# Serum proteome of domestic cats with and without chronic kidney disease

Serum from domestic cats with chronic kidney disease and from healthy cats was digested, and the peptides of several cats were labelled with isobaric tags and combined into one mixed run, so this list describes serum from both groups together. Chronic kidney disease is common in older cats and causes progressive, irreversible loss of kidney function. The study was looking for circulating proteins that could flag the disease early.

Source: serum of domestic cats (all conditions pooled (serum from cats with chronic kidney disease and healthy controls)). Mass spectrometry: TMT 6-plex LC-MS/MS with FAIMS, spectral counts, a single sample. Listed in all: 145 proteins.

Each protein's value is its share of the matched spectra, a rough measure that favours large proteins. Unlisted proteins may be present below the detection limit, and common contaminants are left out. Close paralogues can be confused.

Id	Accession	Protein name	Amount (ppm)
ALB	P49064	Albumin	170000
APOA1	A0ABI7YH13	Apolipoprotein A-I	59000
A2M	A0ABI7YCN6	Alpha-2-macroglobulin	50000
TF	A0ABI7XZV6	Serotransferrin	47000
PZP	A0ABI7YCX2	Pregnancy zone protein-like	38000
C3	A0ABI8ASK7	Complement C3	34000
APOB	A0ABI7X5H2	Vitellogenin domain-containing protein	27000
E3UTY9	E3UTY9	Haptoglobin	23000
A0ABI7YU38	A0ABI7YU38	C4a anaphylatoxin	21000
A0A291NHF5	A0A291NHF5	IgG constant region	20000
FN1	A0ABI7ZUC0	Fibronectin	20000
ITIH4	A0ABI7XZM6	Inter-alpha-trypsin inhibitor heavy chain 4	18000
CFH	A0ABI7ZF47	Sushi domain-containing protein	17000
CLU	A0ABI7ZKA1	Clusterin	15000
GC	A0ABI7XRM3	Vitamin D-binding protein	15000
ITIH2	A0ABI7Y5K4	Inter-alpha-trypsin inhibitor heavy chain 2	14000
SERPINA4	A0ABI7Y024	Serpin domain-containing protein	14000
PLG	A0ABI7ZLQ3	Plasminogen	14000
C5	A0ABI7X0N2	Complement C5	11000
A1BG	A0ABI8APP3	Ig-like domain-containing protein	9900
ORM1	A0ABI7WZE4	Alpha-1-acid glycoprotein	9700
APOA4	M3W955	Apolipoprotein A-IV	9200
A0ABI7Y1J8	A0ABI7Y1J8	Ig-like domain-containing protein	9200
ITIH3	A0ABI8ADJ3	Inter-alpha-trypsin inhibitor heavy chain H3	8900
AHSG	A0ABI7YYG7	Alpha-2-HS-glycoprotein	8400
A0ABI7W889	A0ABI7W889	Sushi domain-containing protein	8100
C7	A0ABI7YWA4	Complement component C7	7300
SERPINC1	A0ABI7WBG2	Serpin family C member 1	6800
CFB	A0ABI7YSR0	Complement factor B	6800
KNG1	A0ABI7ZEX4	Cystatin kininogen-type domain-containing protein	6500
F2	A0ABI7XSQ2	Prothrombin	6500
ITIH1	A0ABI8AD18	Inter-alpha-trypsin inhibitor heavy chain H1	6500
GSN	A0ABI7X3H6	Gelsolin	6000
SERPING1	A0ABI7Y7Z6	Serpin domain-containing protein	5800
HRG	A0ABI7ZG80	Histidine-rich glycoprotein	5500
AFM	A0ABI7XFI2	Albumin domain-containing protein	5500
SERPIND1	A0ABI8AET7	Serpin domain-containing protein	5500
A0ABI7Y275	A0ABI7Y275	Ig-like domain-containing protein	5500
C9	A0ABI8A5A3	Complement component C9	5500
AMBP	E1CJT2	Protein AMBP	5200
A0A291NGZ6	A0A291NGZ6	Ig kappa chain	5200
A0A291NGS9	A0A291NGS9	IgA constant region	5000
ATRN	A0ABI7Y719	Attractin	4700
A0A291NH73	A0A291NH73	Ig lambda variable	4400
NOP53	A0ABI7Y5R7	Apolipoprotein E	4200
A0A291NH33	A0A291NH33	IgG lambda chain constant region	4200
A0A291NHB5	A0A291NHB5	Ig lambda variable	4200
A0ABI7XR57	A0ABI7XR57	Ig-like domain-containing protein	3900
A0A291NGT3	A0A291NGT3	IgH variable region	3700
GPLD1	A0ABI7ZE68	Phosphatidylinositol-glycan-specific phospholipase D	3700
PON1	A0ABI7WBS0	Paraoxonase	3700
C6	A0ABI7YTL9	Complement component C6	3700
LOC101095098	A0ABI7XF01	Albumin domain-containing protein	3400
A0ABI7X0R5	A0ABI7X0R5	Anaphylatoxin-like domain-containing protein	3400
C1R	A0ABI7YST5	complement subcomponent C1r	3100
A0A291NHA6	A0A291NHA6	Ig lambda variable	2900
F5	A0ABI7W9T0	F5/8 type C domain-containing protein	2900
VCAM1	A0ABI7Z2Z2	Ig-like domain-containing protein	2900
PROS1	A0ABI7XN73	Vitamin K-dependent protein S	2900
C2	A0ABI7YSI3	Complement C2	2900
A0A291NH85	A0A291NH85	Ig lambda variable	2600
SERPINF2	A0ABI8AJH7	Serpin domain-containing protein	2600
A0ABI7X151	A0ABI7X151	Ig-like domain-containing protein	2600
DNER	A0ABI8A6C1	MACPF domain-containing protein	2400
F12	A0A5K1V299	Coagulation factor XII	2400
THBS1	A0ABI7YQD1	Thrombospondin 1	2400
ECM1	A0ABI7ZTE5	Extracellular matrix protein 1	2400
LRG1	A0ABI8ARC5	LRRCT domain-containing protein	2400
LOC101085428	A0ABI7WAM4	Sushi domain-containing protein	2400
C1S	A0ABI7YR20	Complement C1s	2400
A0A291NHB2	A0A291NHB2	Ig lambda variable	2400
CLEC3B	A0ABI8ARZ4	C-type lectin domain family 3 member B	2400
A0A291NHE9	A0A291NHE9	IgG constant region	2100
FETUB	A0ABI7ZI23	Cystatin fetuin-B-type domain-containing protein	2100
GPX3	A0ABI7YDU6	Glutathione peroxidase	2100
H6PD	A0ABI8AH70	Hexose-6-phosphate dehydrogenase/glucose 1-dehydrogenase	2100
PIGR	A0ABI7W8F2	Polymeric immunoglobulin receptor	2100
AZGP1	A0ABI7WDX1	Ig-like domain-containing protein	2100
SHBG	A0ABI8A7Z9	Sex hormone-binding globulin	2100
VTN	A0ABI8A335	SMB domain-containing protein	2100
HABP2	A0ABI7W268	Hyaluronan binding protein 2	2100
EFEMP1	A0ABI7VR07	EGF-like domain-containing protein	2100
F13B	A0ABI7W620	Sushi domain-containing protein	2100
KLKB1	A0ABI7X684	Kallikrein B1	2100
CPN2	A0ABI7ZCT4	Carboxypeptidase N subunit 2	2100
LOC109496317	A0ABI7VUI2	Lipocalin/cytosolic fatty-acid binding domain-containing protein	1800
C8G	A0ABI8AH58	Complement C8 gamma chain	1800
AGT	A0ABI7XUA2	Angiotensinogen	1800
A0A291NGX6	A0A291NGX6	IgH variable region	1800
RBP4	M5AXY1	Retinol binding protein 4	1600
APOA2	A0ABI7XX38	Apolipoprotein A-II	1600
A0ABI7Y1N6	A0ABI7Y1N6	Ig-like domain-containing protein	1600
A0ABI7XRC6	A0ABI7XRC6	Immunoglobulin lambda variable 3-22	1600
APOM	A0ABI7ZGX9	Apolipoprotein M	1600
CRP	A0ABI7XJI2	Pentraxin family member	1600
IGFALS	A0ABI7WBJ0	Insulin like growth factor binding protein acid labile subunit	1600
CFHR5	A0ABI7W737	Sushi domain-containing protein	1600
ACTB	A0ABI7WIJ4	Actin, cytoplasmic 1	1600
F9	Q6SA95	Coagulation factor IX	1300
IL1RAP	A0ABI7YTU3	Interleukin 1 receptor accessory protein	1300
C8A	A0ABI8A625	MACPF domain-containing protein	1300
AOC3	A0ABI7X855	Amine oxidase	1300
FBLN1	A0ABI7Y0U6	Fibulin-1	1300
ADIA	A0A3B0IPC1	Adiponectin A	1300
CPB2	A0ABI7ZPC8	Peptidase M14 domain-containing protein	1300
AK6	A0ABI7X8W1	Joining chain of multimeric IgA and IgM	1300
APOC1	P0DM82	Apolipoprotein C-I	1300
HGFAC	A0ABI7Z6V4	HGF activator	1300
ADIPOQ	A0ABI7ZDP2	C1q domain-containing protein	1300
AMY2B	A0ABI7Y2T0	Alpha-amylase	1000
A0ABI7WSF3	A0ABI7WSF3	Deoxyribonuclease	1000
PPBP	A0ABI7X6W7	C-X-C motif chemokine	1000
FRZB	A0ABI7YYT0	Insulin-like growth factor-binding protein 2	1000
MBL2	A0ABI7Z8N3	C-type lectin domain-containing protein	1000
PRDX2	A0ABI8ARQ5	Peroxiredoxin-2	1000
MASP1	A0ABI7ZWP4	Mannan binding lectin serine peptidase 1	1000
A0A291NGZ5	A0A291NGZ5	IgH variable region	1000
A0A291NGX9	A0A291NGX9	IgH variable region	1000
LCAT	A0ABI7W3W3	Lecithin-cholesterol acyltransferase	1000
A0A291NHA8	A0A291NHA8	Ig lambda variable	1000
HBB	P07412	Hemoglobin subunit beta-A/B	1000
C1QA	A0ABI8A7P4	Complement C1q subcomponent subunit A	1000
F13A1	A0ABI7ZQ87	Transglutaminase-like domain-containing protein	1000
CD14	A0ABI8A484	Monocyte differentiation antigen CD14	780
A0A291NHA5	A0A291NHA5	Ig lambda variable	780
A0A291NGT2	A0A291NGT2	IgH variable region	780
A0ABI7XR15	A0ABI7XR15	Ig-like domain-containing protein	780
BTD	A0ABI7ZYL8	Biotinidase	780
PGLYRP2	A0ABI8A178	Peptidoglycan recognition protein 2	780
TLN1	A0ABI7X3Y4	Talin 1	780
NELL2	A0ABI7ZPG6	Protein kinase C-binding protein NELL2	780
A0ABI7ZLC8	A0ABI7ZLC8	Sushi domain-containing protein	780
FGG	A0ABI7YZQ5	Fibrinogen C-terminal domain-containing protein	780
F10	A0ABI7Y8P5	Coagulation factor X	780
TAGLN2	A0ABI7XMM5	Transgelin	780
VNN1	A0ABI7XC02	Pantetheinase	780
CREG1	A0ABI7X9G9	Apolipoprotein D	780
SERPINB10	A0ABI7X796	Serpin B10	780
A0ABI7X6W9	A0ABI7X6W9	Multifunctional fusion protein	780
IGFBP3	A0ABI7X3Y3	Insulin-like growth factor-binding protein 3	780
CES2	A0ABI7W7D5	Carboxylic ester hydrolase	780
CFP	A0ABI7W0Q3	Complement factor properdin	780
LTF	A0ABI7ZHK1	Lactotransferrin	780
A0A291NGW3	A0A291NGW3	IgH variable region	780
IGHM	A0ABI7Y0A9	Ig-like domain-containing protein	780

The top of the list is typical of blood serum, led by albumin, apolipoprotein A-I, alpha-2-macroglobulin, transferrin, complement C3 and a set of protease inhibitors such as the inter-alpha-trypsin inhibitor heavy chains and serpins, with immunoglobulins throughout. Some automatic gene symbols do not match their protein names (for example NOP53 is listed as apolipoprotein E and CREG1 as apolipoprotein D), so the protein name is the more reliable guide. The values are each protein's share of the spectra, not absolute amounts.